# PE 16:0_18:3

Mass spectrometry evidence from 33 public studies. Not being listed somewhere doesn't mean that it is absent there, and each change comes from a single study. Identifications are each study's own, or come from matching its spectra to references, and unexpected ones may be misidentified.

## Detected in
- liver (Mus musculus) — 5 studies
- blood plasma (Homo sapiens) — 2 studies
- A549 cells (Homo sapiens) — 2 studies
- heart (Mus musculus) — 2 studies
- blood plasma (Mus musculus) — 2 studies
- aerial parts (Arabidopsis thaliana) — 1 study
- shoot (Arabidopsis thaliana) — 1 study
- 1771 cells (Canis lupus familiaris) — 1 study
- Abram cells (Canis lupus familiaris) — 1 study
- Angus cells (Canis lupus familiaris) — 1 study
- Bliley cells (Canis lupus familiaris) — 1 study
- C2 cells (Canis lupus familiaris) — 1 study
- CML10C2 cells (Canis lupus familiaris) — 1 study
- CML6M cells (Canis lupus familiaris) — 1 study
- CMT12 cells (Canis lupus familiaris) — 1 study
- CMT27 cells (Canis lupus familiaris) — 1 study
- CTAC cells (Canis lupus familiaris) — 1 study
- Cindy-HSA cells (Canis lupus familiaris) — 1 study
- D17 cells (Canis lupus familiaris) — 1 study
- DH82 cells (Canis lupus familiaris) — 1 study
- Gracie cells (Canis lupus familiaris) — 1 study
- HMPOS cells (Canis lupus familiaris) — 1 study
- Jones cells (Canis lupus familiaris) — 1 study
- Kinsey cells (Canis lupus familiaris) — 1 study
- McKinley cells (Canis lupus familiaris) — 1 study
- Moresco cells (Canis lupus familiaris) — 1 study
- Nike cells (Canis lupus familiaris) — 1 study
- OS24 cells (Canis lupus familiaris) — 1 study
- OSA8 cells (Canis lupus familiaris) — 1 study
- PARKS cells (Canis lupus familiaris) — 1 study
- SB cells (Canis lupus familiaris) — 1 study
- STSA-1 cells (Canis lupus familiaris) — 1 study
- Tyler1 cells (Canis lupus familiaris) — 1 study
- Tyler2 cells (Canis lupus familiaris) — 1 study
- Yamane cells (Canis lupus familiaris) — 1 study
- skeletal muscle (Danio rerio) — 1 study
- fruit (Fragaria x ananassa) — 1 study
- whole body (Haemonchus contortus) — 1 study
- dried blood spots (Homo sapiens) — 1 study
- blood serum (Homo sapiens) — 1 study
- iPSC-derived cardiomyocytes (Homo sapiens) — 1 study
- tongue (Homo sapiens) — 1 study
- subcutaneous adipose tissue (Homo sapiens) — 1 study
- visceral adipose tissue (Homo sapiens) — 1 study
- A549 cells (Homo sapiens with Rickettsia parkeri) — 1 study
- MCF-7 cells (Homo sapiens) — 1 study
- T-47D cells (Homo sapiens) — 1 study
- MIA PaCa-2 cells (Homo sapiens) — 1 study
- blood (Homo sapiens) — 1 study
- Hep3B cells (Homo sapiens) — 1 study
- RCC4 cells (Homo sapiens) — 1 study
- HT-1080 cells (Homo sapiens) — 1 study
- leaf (Lactuca sativa) — 1 study
- fruit (Malus domestica) — 1 study
- feces (Mus musculus) — 1 study
- bone marrow-derived macrophages (Mus musculus) — 1 study
- lung airways (Mus musculus) — 1 study
- heart ventricle (Mus musculus) — 1 study
- brain (Mus musculus) — 1 study
- spleen (Myotis lucifugus) — 1 study
- spleen (Myotis lucifugus with Pseudogymnoascus destructans) — 1 study
- white adipose tissue (Myotis lucifugus) — 1 study
- leaf (Ocimum basilicum) — 1 study
- aerial parts (Oryza sativa) — 1 study
- liver (Rattus norvegicus) — 1 study
- fruit (Solanum lycopersicum) — 1 study
- aerial parts (Solanum melongena) — 1 study

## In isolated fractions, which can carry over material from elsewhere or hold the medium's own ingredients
- skeletal muscle, mitochondria (Homo sapiens) — 1 study

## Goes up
- TLR7 ligand (48 h) vs untreated — bone marrow-derived macrophages from male C57BL/6J mice — quantified only in TLR7 (n=4)
- TLR9 ligand (48 h) vs untreated — bone marrow-derived macrophages from male C57BL/6J mice — quantified only in TLR9 (n=4)
- TLR2 ligand (24 h) vs untreated — bone marrow-derived macrophages differentiated in culture from C57BL/6J mice — 1.8-fold (n=4)
- TLR7 ligand (24 h) vs untreated — bone marrow-derived macrophages differentiated in culture from C57BL/6J mice — 2.5-fold (n=4)
- TLR9 ligand (24 h) vs untreated — bone marrow-derived macrophages differentiated in culture from C57BL/6J mice — 2.7-fold (n=4)
- TLR2 ligand (48 h) vs untreated — bone marrow-derived macrophages from C57BL/6J mice — 2.9-fold (n=4)
- TLR4 ligand (48 h) vs untreated — bone marrow-derived macrophages from C57BL/6J mice — 3.6-fold (n=4)
- TLR7 ligand (48 h) vs untreated — bone marrow-derived macrophages from C57BL/6J mice — 4.1-fold (n=4)
- TLR9 ligand (48 h) vs untreated — bone marrow-derived macrophages from C57BL/6J mice — 3.1-fold (n=4)
- TLR4 ligand (48 h) vs untreated, in MyD88 knockout — bone marrow-derived macrophages from C57BL/6J mice — 2.8-fold (n=4)
- interferon-gamma vs untreated — bone marrow-derived macrophages from C57BL/6J mice, wild-type — quantified only in IFN-gamma (n=4)
- 8 weeks of endurance training vs sedentary control — liver of adult male F344 rats — 1.6-fold (n=5)
- palbociclib (200 nM, 7 days) vs DMSO — human T-47D breast cancer cells — 1.5-fold (n=4)
- giredestrant plus palbociclib (7 days) vs DMSO — human T-47D breast cancer cells — 1.9-fold (n=4)

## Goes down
- alkylglycerol diet vs standard chow, in dilated cardiomyopathy — blood plasma of 26-week-old female mice — 2.4-fold (n=7)
- alkylglycerol diet vs standard chow, in non-transgenic mice — blood plasma of 26-week-old female mice — 2.3-fold (n=11)
- alkylglycerol diet vs standard chow, in dilated cardiomyopathy — blood plasma of 26-week-old male mice — 2.4-fold (n=8)
- oleic acid (24 h) vs basal medium, in wild-type PNPLA3 cells — human Hep3B cells expressing wild-type PNPLA3 — 3.8-fold (n=12)
- oleic acid (24 h) vs basal medium, in PNPLA3(I148M) cells — human Hep3B cells expressing PNPLA3(I148M) — 4.5-fold (n=12)
- chronic 10% CCl4 vs olive oil control — liver of adult male mice — 3.6-fold (n=6)
- acute 1% CCl4 vs olive oil control — liver of adult male mice — 1.6-fold (n=6)
- acute 5% CCl4 vs olive oil control — liver of adult male mice — 1.9-fold (n=6)
- giredestrant plus palbociclib (7 days) vs DMSO — human MCF-7 breast cancer cells — 1.7-fold (n=4)

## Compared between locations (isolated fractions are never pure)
- visceral vs subcutaneous adipose tissue, obese — Homo sapiens — 1.8-fold higher (n=6)